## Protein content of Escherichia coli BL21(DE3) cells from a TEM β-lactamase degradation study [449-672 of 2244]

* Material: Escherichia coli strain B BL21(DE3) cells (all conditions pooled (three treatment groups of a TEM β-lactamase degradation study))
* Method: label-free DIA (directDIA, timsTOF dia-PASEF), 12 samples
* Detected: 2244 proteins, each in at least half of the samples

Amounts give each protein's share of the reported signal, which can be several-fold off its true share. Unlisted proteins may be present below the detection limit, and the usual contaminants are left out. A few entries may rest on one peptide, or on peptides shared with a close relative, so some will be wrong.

NADP-dependent 3-hydroxy acid dehydrogenase YdfG (ydfG) [P39831]: 0.038%; Large ribosomal subunit protein uL4 (rplD) [P60723]: 0.038%; Putative selenoprotein YdfZ (ydfZ) [P64463]: 0.037%; Oligoribonuclease (orn) [P0A784]: 0.037%; Phosphoribosylaminoimidazole-succinocarboxamide synthase (purC) [P0A7D7]: 0.037%; Anaerobic glycerol-3-phosphate dehydrogenase subunit A (glpA) [P0A9C0]: 0.037%; Large ribosomal subunit protein uL13 (rplM) [P0AA10]: 0.037%; Endoribonuclease YbeY (ybeY) [P0A898]: 0.037%; Histidine biosynthesis bifunctional protein HisIE (hisI) [P06989]: 0.037%; Glycerol-3-phosphate dehydrogenase [NAD(P)+] (gpsA) [P0A6S7]: 0.037%; 3-phosphoshikimate 1-carboxyvinyltransferase (aroA) [P0A6D3]: 0.037%; tRNA pseudouridine synthase B (truB) [P60340]: 0.037%; Ribosomal RNA small subunit methyltransferase H (rsmH) [P60390]: 0.037%; dTDP-4-dehydrorhamnose reductase (rfbD) [P37760]: 0.036%.
Single-stranded DNA-binding protein (ssb) [P0AGE0]: 0.036%; Flavodoxin 2 (fldB) [P0ABY4]: 0.036%; UDP-N-acetylmuramoyl-L-alanyl-D-glutamate--2,6-diaminopimelate ligase (murE) [P22188]: 0.036%; Large ribosomal subunit protein uL22 (rplV) [P61175]: 0.036%; 1,4-dihydroxy-2-naphthoyl-CoA synthase (menB) [P0ABU0]: 0.036%; Aconitate hydratase A (acnA) [P25516]: 0.036%; Biotin carboxylase (accC) [P24182]: 0.035%; Hexitol phosphatase A (hxpA) [P77625]: 0.035%; Glucose-1-phosphate thymidylyltransferase 1 (rfbA) [P37744]: 0.035%; S-adenosylmethionine synthase (metK) [P0A817]: 0.035%; Sugar phosphatase YidA (yidA) [P0A8Y5]: 0.035%; Protease 7 (ompT) [P09169]: 0.035%; Ribosomal large subunit pseudouridine synthase B (rluB) [P37765]: 0.035%; Phage shock protein A (pspA) [P0AFM6]: 0.035%.
Transcriptional regulatory protein RstA (rstA) [P52108]: 0.034%; Thioredoxin/glutathione peroxidase BtuE (btuE) [P06610]: 0.034%; Dual-specificity RNA methyltransferase RlmN (rlmN) [P36979]: 0.034%; S-(hydroxymethyl)glutathione dehydrogenase (frmA) [P25437]: 0.034%; Alkyl hydroperoxide reductase subunit F (ahpF) [P35340]: 0.034%; Protein-export protein SecB (secB) [P0AG86]: 0.034%; Inosine-5'-monophosphate dehydrogenase (guaB) [P0ADG7]: 0.034%; Peptide methionine sulfoxide reductase MsrA (msrA) [P0A744]: 0.034%; Uridylate kinase (pyrH) [P0A7E9]: 0.034%; ATP-dependent RNA helicase DeaD (deaD) [P0A9P6]: 0.034%; Galactofuranose-binding protein YtfQ (ytfQ) [P39325]: 0.033%; 2-C-methyl-D-erythritol 2,4-cyclodiphosphate synthase (ispF) [P62617]: 0.033%; Uncharacterized protein YbiB (ybiB) [P30177]: 0.033%; Uncharacterized protein YehS (yehS) [P33355]: 0.033%.
Glycine dehydrogenase (decarboxylating) (gcvP) [P33195]: 0.033%; Large ribosomal subunit protein uL24 (rplX) [P60624]: 0.033%; Fructose-1,6-bisphosphatase class 1 (fbp) [P0A993]: 0.033%; Alpha-D-glucose 1-phosphate phosphatase YihX (yihX) [P0A8Y3]: 0.032%; Pyruvate formate-lyase 1-activating enzyme (pflA) [P0A9N4]: 0.032%; Dihydroneopterin triphosphate 2'-epimerase (folX) [P0AC19]: 0.032%; UPF0304 protein YfbU (yfbU) [P0A8W8]: 0.032%; Methylglyoxal reductase DkgB (dkgB) [P30863]: 0.032%; Uncharacterized lipoprotein YajG (yajG) [P0ADA5]: 0.032%; Tail-specific protease (prc) [P23865]: 0.031%; HTH-type transcriptional regulator KdgR (kdgR) [P76268]: 0.031%; Putative reactive intermediate deaminase TdcF (tdcF) [P0AGL2]: 0.031%; Multiphosphoryl transfer protein (fruB) [P69811]: 0.031%; tRNA threonylcarbamoyladenosine biosynthesis protein TsaE (tsaE) [P0AF67]: 0.031%.
Transcriptional regulator SlyA (slyA) [P0A8W2]: 0.031%; 2-dehydro-3-deoxyphosphooctonate aldolase (kdsA) [P0A715]: 0.031%; Glucosamine-6-phosphate deaminase (nagB) [P0A759]: 0.031%; UPF0325 protein YaeH (yaeH) [P62768]: 0.031%; Protein rof (rof) [P0AFW8]: 0.03%; Transcriptional regulatory protein RcsB (rcsB) [P0DMC7]: 0.03%; Dihydrofolate synthase/folylpolyglutamate synthase (folC) [P08192]: 0.03%; DNA-binding and peroxide stress resistance protein YaaA (yaaA) [P0A8I3]: 0.03%; N-acetylmannosamine kinase (nanK) [P45425]: 0.03%; Oxygen-independent coproporphyrinogen III oxidase (hemN) [P32131]: 0.03%; tRNA pseudouridine synthase D (truD) [Q57261]: 0.03%; Uncharacterized protein YaiL (yaiL) [P51024]: 0.03%; Flavohemoprotein (hmp) [P24232]: 0.03%; UPF0227 protein YcfP (ycfP) [P0A8E1]: 0.029%.
Outer membrane protein assembly factor BamA (bamA) [P0A940]: 0.029%; DNA gyrase subunit B (gyrB) [P0AES6]: 0.029%; Threonylcarbamoyl-AMP synthase (tsaC) [P45748]: 0.029%; PhoH-like protein (ybeZ) [P0A9K3]: 0.029%; UPF0301 protein YqgE (yqgE) [P0A8W5]: 0.029%; 1-deoxy-D-xylulose-5-phosphate synthase (dxs) [P77488]: 0.029%; L-threonine 3-dehydrogenase (tdh) [P07913]: 0.028%; Phosphoenolpyruvate carboxylase (ppc) [P00864]: 0.028%; Uncharacterized protein YjaG (yjaG) [P32680]: 0.028%; Ribosomal RNA small subunit methyltransferase A (rsmA) [P06992]: 0.028%; Uncharacterized metal-dependent hydrolase YcfH (ycfH) [P0AFQ7]: 0.028%; Small ribosomal subunit biogenesis GTPase RsgA (rsgA) [P39286]: 0.028%; DNA ligase (ligA) [P15042]: 0.028%; Protein YhgF (yhgF) [P46837]: 0.028%.
RNA polymerase-associated protein RapA (rapA) [P60240]: 0.028%; Nicotinamide-nucleotide amidohydrolase PncC (pncC) [P0A6G3]: 0.028%; Putative acid--amine ligase YgiC (ygiC) [P0ADT5]: 0.027%; NADH-quinone oxidoreductase subunit G (nuoG) [P33602]: 0.027%; Exoribonuclease 2 (rnb) [P30850]: 0.027%; UPF0482 protein YnfB (ynfB) [P76170]: 0.027%; 4-hydroxy-3-methylbut-2-en-1-yl diphosphate synthase (flavodoxin) (ispG) [P62620]: 0.027%; Aldehyde reductase YahK (yahK) [P75691]: 0.027%; Multifunctional Ser/Thr-tRNA deacylase ProXp-y (proXp-y) [P64483]: 0.027%; Uncharacterized protein YecA (yecA) [P0AD05]: 0.027%; Molybdopterin synthase catalytic subunit (moaE) [P30749]: 0.027%; Uncharacterized sugar kinase YgcE (ygcE) [P55138]: 0.027%; Protein YhfA (yhfA) [P0ADX1]: 0.027%; Uracil-DNA glycosylase (ung) [P12295]: 0.026%.
Beta-lactamase (ampC) [P00811]: 0.026%; Metalloprotease TldD (tldD) [P0AGG8]: 0.026%; Purine nucleoside phosphorylase YfiH (yfiH) [P33644]: 0.026%; Uncharacterized N-acetyltransferase YjgM (yjgM) [P39337]: 0.026%; Bifunctional riboflavin kinase/FMN adenylyltransferase (ribF) [P0AG40]: 0.026%; Putative HNH nuclease YajD (yajD) [P0AAQ2]: 0.026%; Met repressor (metJ) [P0A8U6]: 0.026%; Uncharacterized protein YggE (yggE) [P0ADS6]: 0.026%; Nitrite reductase (NADH) large subunit (nirB) [P08201]: 0.026%; Thioesterase 1/protease 1/lysophospholipase L1 (tesA) [P0ADA1]: 0.026%; Outer membrane protein TolC (tolC) [P02930]: 0.026%; Uncharacterized oxidoreductase YhhX (yhhX) [P46853]: 0.026%; 6,7-dimethyl-8-ribityllumazine synthase (ribE) [P61714]: 0.025%; Signal recognition particle protein (ffh) [P0AGD7]: 0.025%.
Protein translocase subunit SecA (secA) [P10408]: 0.025%; Hydrogenase maturation factor HypB (hypB) [P0AAN3]: 0.025%; Ribosomal protein uS12 methylthiotransferase RimO (rimO) [P0AEI4]: 0.025%; Aromatic-amino-acid aminotransferase (tyrB) [P04693]: 0.025%; Vitamin B12 transporter BtuB (btuB) [P06129]: 0.025%; Chaperone protein HscA (hscA) [P0A6Z1]: 0.025%; Phosphoglycolate phosphatase (gph) [P32662]: 0.025%; Outer membrane protein W (ompW) [P0A915]: 0.025%; Ribosomal RNA large subunit methyltransferase M (rlmM) [P0ADR6]: 0.025%; PEP-dependent dihydroxyacetone kinase, dihydroxyacetone-binding subunit DhaK (dhaK) [P76015]: 0.024%; Large ribosomal subunit protein uL14 (rplN) [P0ADY3]: 0.024%; Zinc chaperone YjiA (yjiA) [P24203]: 0.024%; Protein IscX (iscX) [P0C0L9]: 0.024%; Uncharacterized protein YjbR (yjbR) [P0AF50]: 0.024%.
Methylglyoxal synthase (mgsA) [P0A731]: 0.024%; Glutathione S-transferase GstA (gstA) [P0A9D2]: 0.024%; Nucleoid-associated protein YbaB (ybaB) [P0A8B5]: 0.024%; Thymidylate kinase (tmk) [P0A720]: 0.024%; 3-methyl-2-oxobutanoate hydroxymethyltransferase (panB) [P31057]: 0.024%; N-acetylmuramic acid 6-phosphate etherase (murQ) [P76535]: 0.024%; Phosphoserine phosphatase (serB) [P0AGB0]: 0.024%; Shikimate dehydrogenase (NADP(+)) (aroE) [P15770]: 0.024%; Bacterioferritin (bfr) [P0ABD3]: 0.024%; Polyamine aminopropyltransferase (speE) [P09158]: 0.024%; PanD regulatory factor (panZ) [P37613]: 0.024%; Oxidoreductase UcpA (ucpA) [P37440]: 0.024%; Ribosomal protein S12 methylthiotransferase accessory factor YcaO (ycaO) [P75838]: 0.024%; Molybdopterin molybdenumtransferase (moeA) [P12281]: 0.024%.
Hydrogenase-2 large chain (hybC) [P0ACE0]: 0.023%; UPF0231 protein YacL (yacL) [P0A8E5]: 0.023%; Transcriptional regulatory protein BaeR (baeR) [P69228]: 0.023%; DNA polymerase I (polA) [P00582]: 0.023%; Sulfate adenylyltransferase subunit 1 (cysN) [P23845]: 0.023%; 3-dehydroquinate dehydratase (aroD) [P05194]: 0.023%; ATP-dependent protease ATPase subunit HslU (hslU) [P0A6H5]: 0.023%; Protein YdcF (ydcF) [P34209]: 0.022%; Peptidase T (pepT) [P29745]: 0.022%; Phosphoglucosamine mutase (glmM) [P31120]: 0.022%; Outer membrane lipoprotein DolP (dolP) [P64596]: 0.022%; Hydroxyacylglutathione hydrolase GloB (gloB) [P0AC84]: 0.022%; tRNA-dihydrouridine(20/20a) synthase (dusA) [P32695]: 0.022%; D-alanine--D-alanine ligase B (ddlB) [P07862]: 0.022%.
L-serine dehydratase TdcG (tdcG) [P42630]: 0.022%; Inorganic triphosphatase (ygiF) [P30871]: 0.022%; NADPH-dependent aldehyde reductase YqhD (yqhD) [Q46856]: 0.022%; RNA polymerase sigma factor RpoD (rpoD) [P00579]: 0.021%; Endoribonuclease YicC (yicC) [P23839]: 0.021%; Glutathione reductase (gor) [P06715]: 0.021%; Dipeptidyl carboxypeptidase (dcp) [P24171]: 0.021%; Acetyl-coenzyme A carboxylase carboxyl transferase subunit beta (accD) [P0A9Q5]: 0.021%; Ribosomal RNA large subunit methyltransferase I (rlmI) [P75876]: 0.021%; Thiol:disulfide interchange protein DsbG (dsbG) [P77202]: 0.021%; Sulfur acceptor protein CsdE (csdE) [P0AGF2]: 0.021%; Pyridoxine/pyridoxal/pyridoxamine kinase (pdxK) [P40191]: 0.021%; Metalloprotease PmbA (pmbA) [P0AFK0]: 0.021%; Pantothenate synthetase (panC) [P31663]: 0.021%.
Universal stress protein F (uspF) [P37903]: 0.021%; DNA-binding protein HU-beta (hupB) [P0ACF4]: 0.021%; ATP-dependent Clp protease ATP-binding subunit ClpA (clpA) [P0ABH9]: 0.021%; Uncharacterized protein YahO (yahO) [P75694]: 0.02%; Inducible lysine decarboxylase (cadA) [P0A9H3]: 0.02%; Isochorismatase family protein YecD (yecD) [P0ADI7]: 0.02%; Maltose O-acetyltransferase (maa) [P77791]: 0.02%; Erythronate-4-phosphate dehydrogenase (pdxB) [P05459]: 0.02%; Glycine--tRNA ligase alpha subunit (glyQ) [P00960]: 0.02%; Riboflavin synthase (ribC) [P0AFU8]: 0.02%; Uncharacterized protein YciO (yciO) [P0AFR4]: 0.02%; Universal stress protein A (uspA) [P0AED0]: 0.02%; Small ribosomal subunit protein bS20 (rpsT) [P0A7U7]: 0.02%; Lysine/arginine/ornithine-binding periplasmic protein (argT) [P09551]: 0.02%.
Bifunctional protein GlmU (glmU) [P0ACC7]: 0.02%; Pyridoxal phosphate phosphatase YbhA (ybhA) [P21829]: 0.02%; Murein hydrolase activator NlpD (nlpD) [P0ADA3]: 0.02%; Protein YiiM (yiiM) [P32157]: 0.02%; Beta sliding clamp (dnaN) [P0A988]: 0.02%; tRNA (cytidine(34)-2'-O)-methyltransferase (trmL) [P0AGJ7]: 0.02%; 4-hydroxy-tetrahydrodipicolinate reductase (dapB) [P04036]: 0.019%; Methylglyoxal reductase DkgA (dkgA) [Q46857]: 0.019%; L-serine dehydratase 1 (sdaA) [P16095]: 0.019%; Esterase FrsA (frsA) [P04335]: 0.019%; 7-methyl-GTP pyrophosphatase (yceF) [P0A729]: 0.019%; 7alpha-hydroxysteroid dehydrogenase (hdhA) [P0AET8]: 0.019%; 1,6-anhydro-N-acetylmuramyl-L-alanine amidase AmpD (ampD) [P13016]: 0.019%; Peptidase B (pepB) [P37095]: 0.019%.
Universal stress protein E (uspE) [P0AAC0]: 0.019%; 2-hydroxy-3-oxopropionate reductase (garR) [P0ABQ2]: 0.019%; Lon protease (lon) [P0A9M0]: 0.019%; Putative pre-16S rRNA nuclease (yqgF) [P0A8I1]: 0.019%; Uncharacterized protein YtfJ (ytfJ) [P39187]: 0.019%; Biosynthetic arginine decarboxylase (speA) [P21170]: 0.019%; Transcriptional repressor FrmR (frmR) [P0AAP3]: 0.019%; NADPH-dependent 7-cyano-7-deazaguanine reductase (queF) [Q46920]: 0.019%; Large ribosomal subunit protein uL3 (rplC) [P60438]: 0.019%; UPF0339 protein YegP (yegP) [P76402]: 0.019%; PEP-dependent dihydroxyacetone kinase, phosphoryl donor subunit DhaM (dhaM) [P37349]: 0.018%; Oxidoreductase YdhF (ydhF) [P76187]: 0.018%; Protein YqjC (yqjC) [P42616]: 0.018%; NAD-dependent malic enzyme (maeA) [P26616]: 0.018%.
Fumarate reductase iron-sulfur subunit (frdB) [P0AC47]: 0.018%; 7-cyano-7-deazaguanine synthase (queC) [P77756]: 0.018%; tRNA-cytidine(32) 2-sulfurtransferase (ttcA) [P76055]: 0.018%; tRNA N6-adenosine threonylcarbamoyltransferase (tsaD) [P05852]: 0.018%; Glucose-1-phosphate thymidylyltransferase 2 (rffH) [P61887]: 0.018%; Nitrate reductase molybdenum cofactor assembly chaperone NarJ (narJ) [P0AF26]: 0.018%; Response regulator UvrY (uvrY) [P0AED5]: 0.018%; Protein YffB (yffB) [P24178]: 0.018%; Pyridoxal kinase PdxY (pdxY) [P77150]: 0.018%; tRNA (guanine-N(1)-)-methyltransferase (trmD) [P0A873]: 0.018%; GTPase Era (era) [P06616]: 0.018%; 8-oxo-dGTP diphosphatase (mutT) [P08337]: 0.018%; Periplasmic beta-glucosidase (bglX) [P33363]: 0.018%; Signal recognition particle receptor FtsY (ftsY) [P10121]: 0.018%.